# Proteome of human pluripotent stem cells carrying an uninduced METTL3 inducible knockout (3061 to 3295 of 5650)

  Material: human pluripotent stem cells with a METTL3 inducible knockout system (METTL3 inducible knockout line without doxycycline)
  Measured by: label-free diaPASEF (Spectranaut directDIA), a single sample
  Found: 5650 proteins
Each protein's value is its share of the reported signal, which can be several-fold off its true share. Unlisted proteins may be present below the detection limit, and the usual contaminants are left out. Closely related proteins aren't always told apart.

  AEBP1 [44 ppm]
  MIEN1 [44 ppm]
  VMP1 [44 ppm]
  DRAP1 [44 ppm]
  CIAO1 [44 ppm]
  HTT [44 ppm]
  LIG1 [44 ppm]
  SQLE [44 ppm]
  COX15 [44 ppm]
  POU2F1 [44 ppm]
  TTC4 [44 ppm]
  EHD2 [44 ppm]
  FKBP9 [44 ppm]
  RUFY1 [44 ppm]
  SEPTIN8 [44 ppm]
  TMEM214 [44 ppm]
  ANO10 [44 ppm]
  GTF2H2 [44 ppm]
  CAPN2 [44 ppm]
  PIGK [44 ppm]
  MAP7 [44 ppm]
  ERAL1 [44 ppm]
  SORL1 [44 ppm]
  GSKIP [44 ppm]
  SP1 [44 ppm]
  AP3S1 [44 ppm]
  ARHGAP8 [44 ppm]
  PLOD3 [44 ppm]
  MRPL23 [44 ppm]
  TBL2 [44 ppm]
  POGLUT1 [44 ppm]
  COASY [43 ppm]
  SDF4 [43 ppm]
  HPF1 [43 ppm]
  WDR26 [43 ppm]
  TSC22D2 [43 ppm]
  RIMOC1 [43 ppm]
  COQ9 [43 ppm]
  DSCC1 [43 ppm]
  NELFA [43 ppm]
  TTK [43 ppm]
  OVCA2 [43 ppm]
  SMG8 [43 ppm]
  LRBA [43 ppm]
  INTS4 [43 ppm]
  CMTR1 [43 ppm]
  TRAPPC4 [43 ppm]
  CPPED1 [43 ppm]
  ORC5 [43 ppm]
  C11orf54 [43 ppm]
  RPAP1 [43 ppm]
  LNPEP [43 ppm]
  TRIM27 [43 ppm]
  CASK [43 ppm]
  ERVH48-1 [43 ppm]
  PRCC [43 ppm]
  PGGT1B [43 ppm]
  RBM19 [43 ppm]
  RELA [43 ppm]
  AHCYL1 [43 ppm]
  RAB23 [43 ppm]
  RIC8B [43 ppm]
  LYRM7 [43 ppm]
  SQOR [43 ppm]
  DMAP1 [43 ppm]
  NUMB [43 ppm]
  CDK5RAP3 [43 ppm]
  ADPGK [43 ppm]
  PUS3 [42 ppm]
  POFUT1 [42 ppm]
  VPS13A [42 ppm]
  FANCD2 [42 ppm]
  VPS33A [42 ppm]
  SNX27 [42 ppm]
  POLRMT [42 ppm]
  STARD7 [42 ppm]
  REPS1 [42 ppm]
  MRPS14 [42 ppm]
  ACY1 [42 ppm]
  NUDT12 [42 ppm]
  POLR3C [42 ppm]
  QSER1 [42 ppm]
  BPNT1 [42 ppm]
  UBR7 [42 ppm]
  MAPKAPK3 [42 ppm]
  AARS2 [42 ppm]
  ELOA [42 ppm]
  ITGAV [42 ppm]
  CIT [42 ppm]
  EED [42 ppm]
  CIAO2A [42 ppm]
  PUM2 [42 ppm]
  VCPIP1 [42 ppm]
  TARBP2 [42 ppm]
  ARIH2 [42 ppm]
  RTKN [42 ppm]
  MPV17L2 [42 ppm]
  NCBP3 [42 ppm]
  MRPS18C [42 ppm]
  PKN1 [42 ppm]
  GYG1 [42 ppm]
  MRPL2 [42 ppm]
  TRABD [42 ppm]
  MEN1 [42 ppm]
  SYMPK [42 ppm]
  CLASP2 [41 ppm]
  MRPS33 [41 ppm]
  CNOT11 [41 ppm]
  EIF4E2 [41 ppm]
  GLA [41 ppm]
  ZC3H18 [41 ppm]
  ZC3HC1 [41 ppm]
  MAPRE2 [41 ppm]
  GOPC [41 ppm]
  CARMIL1 [41 ppm]
  CHPF [41 ppm]
  ARFGAP1 [41 ppm]
  HTRA2 [41 ppm]
  ISCU [41 ppm]
  NIPBL [41 ppm]
  ZNF687 [41 ppm]
  P3H3 [41 ppm]
  SREK1 [41 ppm]
  BCL2L1 [41 ppm]
  SUDS3 [41 ppm]
  UBR2 [41 ppm]
  MAP3K4 [41 ppm]
  DCAF1 [41 ppm]
  XPC [41 ppm]
  EIF1AD [41 ppm]
  STIM1 [41 ppm]
  SEMA6A [41 ppm]
  PLA2G15 [41 ppm]
  PRUNE1 [41 ppm]
  PYCARD [41 ppm]
  ANKRD28 [41 ppm]
  TRIP6 [41 ppm]
  MRS2 [41 ppm]
  DIPK2A [41 ppm]
  PLPP3 [41 ppm]
  GAK [41 ppm]
  TBPL1 [41 ppm]
  KLC4 [41 ppm]
  MEMO1 [41 ppm]
  EXOSC5 [41 ppm]
  DHRS7 [41 ppm]
  KDSR [41 ppm]
  BUD23 [41 ppm]
  RAP1A [41 ppm]
  PNISR [41 ppm]
  MOCS3 [41 ppm]
  PMS1 [40 ppm]
  ICMT [40 ppm]
  SMPDL3B [40 ppm]
  TMEM41B [40 ppm]
  TES [40 ppm]
  GPR89A/GPR89B [40 ppm]
  NT5C [40 ppm]
  PXN [40 ppm]
  BTAF1 [40 ppm]
  PIK3C3 [40 ppm]
  CDK5 [40 ppm]
  SORT1 [40 ppm]
  VPS36 [40 ppm]
  SNX18 [40 ppm]
  FAR1 [40 ppm]
  PPP2CB [40 ppm]
  DDRGK1 [40 ppm]
  ZNF787 [40 ppm]
  SMYD5 [40 ppm]
  RIOK1 [40 ppm]
  FAM120A [40 ppm]
  COQ5 [40 ppm]
  CENPV [40 ppm]
  MRPL42 [40 ppm]
  PRKAR2B [40 ppm]
  NHLRC2 [40 ppm]
  GINS2 [40 ppm]
  NELFE [40 ppm]
  RHOT1 [40 ppm]
  WIZ [40 ppm]
  HTATIP2 [40 ppm]
  NUBP2 [40 ppm]
  NOL8 [40 ppm]
  SHTN1 [40 ppm]
  NHEJ1 [40 ppm]
  NUDT16L1 [40 ppm]
  PEX14 [40 ppm]
  PUDP [40 ppm]
  DUSP3 [40 ppm]
  VPS16 [40 ppm]
  BNIP1 [40 ppm]
  EPB41 [39 ppm]
  MTHFS [39 ppm]
  SCARB2 [39 ppm]
  BAIAP2 [39 ppm]
  TMLHE [39 ppm]
  TMEM106B [39 ppm]
  KDM2A [39 ppm]
  NAT14 [39 ppm]
  ZNF574 [39 ppm]
  RCC1L [39 ppm]
  DERA [39 ppm]
  IRGQ [39 ppm]
  CGN [39 ppm]
  NOCT [39 ppm]
  SH3GLB2 [39 ppm]
  CCDC134 [39 ppm]
  KBTBD4 [39 ppm]
  SPAG9 [39 ppm]
  SLC5A6 [39 ppm]
  BCKDK [39 ppm]
  GCC2 [39 ppm]
  ABHD11 [39 ppm]
  GMPR2 [39 ppm]
  NEPRO [39 ppm]
  FHL3 [39 ppm]
  PPP1R10 [39 ppm]
  DDX55 [39 ppm]
  ORC3 [39 ppm]
  RASA1 [39 ppm]
  PREB [39 ppm]
  FBXO2 [39 ppm]
  FTL [39 ppm]
  VPS72 [39 ppm]
  ZMYM3 [39 ppm]
  NUDT15 [39 ppm]
  PREPL [39 ppm]
  TAX1BP3 [39 ppm]
  GTPBP10 [39 ppm]
  AMOT [38 ppm]
  ATXN2 [38 ppm]
  ARID3A [38 ppm]
  POLR3D [38 ppm]
  BAK1 [38 ppm]